Title: Oxsr1, Serine/threonine-protein kinase OSR1, Mus musculus (entries 1 to 185 of 370)

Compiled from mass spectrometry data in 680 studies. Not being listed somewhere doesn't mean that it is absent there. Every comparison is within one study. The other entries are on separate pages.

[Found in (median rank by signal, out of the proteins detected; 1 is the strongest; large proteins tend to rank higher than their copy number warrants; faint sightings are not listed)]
muscle-tendon junction; #370 of 3400 (1 study)
spermatocytes; #660 of 7000 (1 study)
mini-oocytes; #650 of 6000 (1 study)
posterior presomitic mesoderm; #740 of 7400 (1 study)
mast cells; #750 of 6600 (1 study)
triceps brachii muscle; #420 of 2000 (1 study)
rectus femoris muscle; #520 of 2700 (1 study)
gastrocnemius muscle; #560 of 3100 (6 studies, 490 to 910)
neural stem cells; #820 of 6000 (2 studies, 700 to 950)
soleus muscle; #710 of 4200 (7 studies, 440 to 920)
pluripotent stem cells; #910 of 7000 (1 study)
thymus; #970 of 7800 (3 studies, 890 to 2400)
anterior presomitic mesoderm; #970 of 7500 (1 study)
naive CD4+ T cells; #670 of 3500 (4 studies, 630 to 1200)
extensor digitorum longus muscle; #680 of 3400 (2 studies, 560 to 800)
femur; #930 of 6200 (1 study)
peripheral nerve; #650 of 2900 (1 study)
glomeruli; #1200 of 9700 (1 study)
quadriceps muscle; #680 of 3100 (3 studies, 640 to 740)
cardiac outflow tract; #970 of 6200 (1 study)
skeletal muscle; #730 of 3300 (15 studies, middle half 580 to 970)
activated CD4+ T cells; #870 of 4600 (2 studies, 830 to 910)
skin fibroblasts; #950 of 5400 (1 study)
neocortex; #940 of 5100 (1 study)
Th2 cells; #1100 of 7200 (2 studies, 460 to 1800)
forearm bone; #1100 of 6400 (1 study)
lymph node T cells; #1100 of 7000 (1 study)
BV-2 cells; #1000 of 6000 (5 studies, 870 to 2100)
tendon; #800 of 3600 (1 study)
T cells; #1100 of 6100 (3 studies, 890 to 2700)
leukemia stem cells; #1100 of 6100 (2 studies, 1000 to 1100)
spermatogonia; #1100 of 5900 (2 studies, 790 to 1300)
subcutaneous adipose tissue; #1100 of 6200 (2 studies, 920 to 1300)
cytotoxic T cells; #1100 of 6600 (5 studies, 1000 to 1700)
pelvis; #1100 of 6100 (1 study)
somites; #1200 of 7500 (1 study)
IMG microglial cells; #1300 of 7700 (2 studies, 1200 to 1400)
visceral adipose tissue; #1200 of 6300 (2 studies, 880 to 1400)
tibialis anterior muscle; #650 of 2000 (3 studies, 600 to 680)
muscle; #890 of 3500 (2 studies, 740 to 1000)
blood basophils; #930 of 3700 (1 study)
C2C12 cells; #1200 of 6100 (2 studies)
muscle stem cells; #1200 of 5900 (2 studies, 990 to 1400)
blood myeloid cells; #1200 of 6000 (1 study)
spinal cord macrophages; #1400 of 8400 (1 study)
tenocytes; #1200 of 6200 (1 study)
CD8+ T cells; #1300 of 6500 (15 studies, middle half 1100 to 1400)
pancreatic islets; #1200 of 5700 (6 studies, 610 to 1700)
diaphragm; #1200 of 6100 (1 study)
AML cells; #1200 of 5600 (1 study)
activated splenocytes; #1100 of 5000 (1 study)
midbrain; #1100 of 5100 (1 study)
embryonic stem cells; #1100 of 5000 (25 studies, middle half 980 to 1500)
intestine; #1300 of 6000 (4 studies, 1000 to 1800)
kidney glomerulus; #1500 of 8800 (1 study)
natural killer cells; #1100 of 4600 (2 studies, 1000 to 1100)
lung fibroblasts; #1400 of 7100 (1 study)
MII oocytes; #1200 of 5200 (3 studies, 1100 to 1600)
nucleus accumbens; #1200 of 5400 (1 study)
liver sinusoidal endothelial cells; #1300 of 6500 (1 study)
forebrain; #1400 of 7600 (1 study)
naive CD8+ T cells; #1200 of 4700 (2 studies, 1100 to 1200)
bEnd.3 cells; #1200 of 5300 (2 studies, 1000 to 1500)
RAW264.7 cells; #1100 of 3800 (6 studies, 500 to 1500)
nucleus pulposus; #1100 of 4300 (1 study)
iKras PDAC cells; #1200 of 5100 (1 study)
tear fluid; #560 of 1100 (1 study)
epididymal white adipose tissue; #1200 of 4800 (3 studies, 780 to 1400)
spleen; #1400 of 6300 (12 studies, middle half 1200 to 1500)
Ba/F3 cells; #1200 of 4900 (3 studies, 1000 to 1200)
left atrium; #1300 of 5300 (2 studies, 1200 to 1400)
pericytes; #1200 of 5000 (1 study)
CLU177 cells; #1100 of 4100 (1 study)
late 2-cell embryo; #1300 of 5200 (2 studies, 1000 to 1500)
left ventricle; #1200 of 4900 (4 studies, 1100 to 1400)
late 1-cell embryo; #1300 of 5200 (2 studies, 1100 to 1500)
marginal zone B cells; #1200 of 4900 (1 study)
splenic marginal zone B cells; #1200 of 4900 (1 study)
4-cell embryo; #1100 of 3600 (2 studies, 1000 to 1100)
spleen B cells; #1400 of 5900 (2 studies, 1200 to 1500)
gonadal adipose tissue; #1400 of 6400 (1 study)
BMA3.1A7 cells; #1300 of 5500 (1 study)
embryo head; #1500 of 7400 (1 study)
pancreatic cancer cells; #1500 of 7100 (1 study)
neural progenitor cells; #1200 of 4600 (2 studies, 1100 to 1400)
hippocampal neurons; #1600 of 7300 (2 studies, 1100 to 2000)
gastruloids; #1300 of 5000 (1 study)
inhibitory forebrain neurons; #1100 of 3800 (1 study)
activated B cells; #1600 of 7800 (2 studies)
primary hepatocytes; #1300 of 4900 (2 studies, 1200 to 1400)
right ventricle; #1300 of 4800 (4 studies, 1100 to 1400)
lung neutrophils; #1200 of 4000 (2 studies, 970 to 1400)
right atrium; #1400 of 5500 (2 studies, 1300 to 1500)
splenic red pulp macrophages; #1500 of 6400 (1 study)
T-cell blasts; #1200 of 4100 (1 study)
primary myoblasts; #1400 of 6000 (1 study)
oocytes; #1100 of 3600 (5 studies, 310 to 1400)
podocytes; #1400 of 5500 (2 studies, 1200 to 1500)
embryonic cerebral cortex; #1500 of 6200 (2 studies, 1100 to 1800)
8-cell embryo; #1200 of 3900 (2 studies, 1000 to 1300)
calvarial osteoblasts; #1300 of 4800 (1 study)
ovary; #1600 of 6900 (2 studies, 1400 to 1700)
aortic arch; #840 of 1900 (2 studies, 550 to 1100)
stomach; #1700 of 7700 (3 studies, 1200 to 2200)
heart; #1200 of 3700 (31 studies, middle half 1000 to 1300)
B cells; #1500 of 6000 (3 studies, 1400 to 2900)
reticulocytes; #860 of 2000 (1 study)
CD4+ T cells; #1500 of 6100 (9 studies, middle half 1200 to 1600)
cultured microglia; #1600 of 7000 (1 study)
bone marrow; #1700 of 7600 (2 studies, 1500 to 1900)
pancreas; #1700 of 7400 (2 studies, 1400 to 1900)
lineage-negative bone marrow cells; #1200 of 4000 (1 study)
immortalized bone marrow-derived macrophages; #1300 of 4400 (5 studies, 920 to 2400)
pancreatic epithelial cells; #1400 of 5400 (1 study)
cardiomyocytes; #830 of 1800 (3 studies, 810 to 830)
AML12 cells; #1200 of 4100 (3 studies, 1200 to 1800)
γδT17 cells; #1500 of 6100 (1 study)
immortalized macrophages; #1400 of 4900 (1 study)
MutuDC cells; #1600 of 6400 (1 study)
olfactory bulb; #1400 of 4800 (2 studies, 1100 to 1600)
subcutaneous white adipose tissue; #1500 of 6100 (3 studies, 1200 to 1600)
liver endothelial cells; #1300 of 4100 (1 study)
preosteoclasts; #1500 of 5600 (1 study)
bone marrow inflammatory monocytes; #1600 of 6700 (1 study)
frontal cortex; #1500 of 5400 (2 studies, 1400 to 1500)
lung; #1500 of 5700 (18 studies, middle half 1200 to 1700)
calvaria; #1400 of 4600 (1 study)
alveolar macrophages; #1300 of 4000 (1 study)
brown adipose tissue; #1400 of 4600 (9 studies, middle half 1200 to 1600)
superior mesenteric artery; #1000 of 2400 (1 study)
NIH-3T3 cells; #1400 of 4900 (7 studies, 720 to 2300)
LLC cells; #1500 of 5500 (1 study)
dorsal root ganglion; #1800 of 7900 (3 studies, 1700 to 2200)
full-grown oocytes; #1200 of 3200 (2 studies, 1000 to 1300)
glomerulus; #1300 of 4200 (5 studies, 1000 to 2800)
peritoneal macrophages; #1700 of 6800 (1 study)
mammary tumor cells; #1100 of 2800 (2 studies, 1000 to 1200)
head; #1600 of 5800 (1 study)
preCFU-E bone marrow progenitors; #1400 of 4400 (1 study)
large intestine; #1800 of 7300 (1 study)
heart left ventricle; #1200 of 3500 (6 studies, 950 to 1700)
saliva; #1100 of 2700 (1 study)
sciatic nerve; #1600 of 5500 (6 studies, 650 to 2000)
embryo; #1600 of 5400 (2 studies, 1400 to 1700)
preMegE bone marrow progenitors; #1400 of 4200 (1 study)
blood plasma; #1000 of 2400 (1 study)
intestinal crypts; #1300 of 3800 (2 studies, 740 to 1900)
bone marrow neutrophils; #1400 of 4000 (3 studies, 1300 to 1500)
neuroblastoma tumor; #1900 of 8200 (2 studies, 1100 to 2800)
proximal colon; #1700 of 5900 (1 study)
kidney; #1600 of 5500 (22 studies, middle half 1500 to 1800)
Neuro-2a cells; #1800 of 6900 (3 studies, 1400 to 2500)
Hoxb8-derived macrophages; #1500 of 5100 (2 studies, 1100 to 2000)
LM3 cells; #1600 of 5800 (1 study)
spleen T cells; #1200 of 3300 (1 study)
induced regulatory T cells; #1300 of 3800 (1 study)
lung adenocarcinoma cells; #1600 of 5500 (1 study)
primary neurons; #2100 of 9200 (1 study)
embryonic fibroblasts; #1700 of 5900 (22 studies, middle half 1400 to 1900)
distal colon; #1700 of 6000 (1 study)
macrophages; #1600 of 5500 (2 studies, 1600 to 1700)
activated T cells; #1100 of 2300 (1 study)
microglia; #1700 of 6000 (9 studies, middle half 1400 to 1900)
gonadal white adipocytes; #1900 of 7600 (1 study)
small intestine; #1700 of 6000 (2 studies, 1400 to 2100)
renal proximal tubule cells; #1000 of 2000 (1 study)
MH22a cells; #1800 of 6300 (1 study)
lens fiber cells; #1100 of 2300 (1 study)
hematopoietic progenitor cells; #1800 of 6600 (1 study)
intestinal organoids; #1500 of 4600 (3 studies, 1300 to 1600)
blastocyst; #1500 of 4400 (3 studies, 440 to 1500)
Pfa1 cells; #1500 of 4100 (1 study)
Paneth cells; #1500 of 4600 (1 study)
Th17 cells; #1500 of 4600 (2 studies, 930 to 2200)
cerebellum; #1500 of 4500 (10 studies, middle half 1500 to 1700)
paw skin; #1900 of 6900 (2 studies, 1900 to 2000)
cortical thymic epithelial cells; #1200 of 2900 (1 study)
morula; #1500 of 4300 (2 studies, 1100 to 1900)
corpus callosum; #1700 of 5100 (2 studies, 1400 to 1900)
lung tumor; #1600 of 5000 (2 studies, 1600 to 1700)
ileum; #1400 of 3800 (2 studies, 950 to 1900)
blood progenitor cells; #2100 of 8300 (1 study)
mesangial cells; #1400 of 3500 (1 study)
round spermatids; #1800 of 6100 (2 studies, 1600 to 2000)
E0771 cells; #1800 of 6000 (1 study)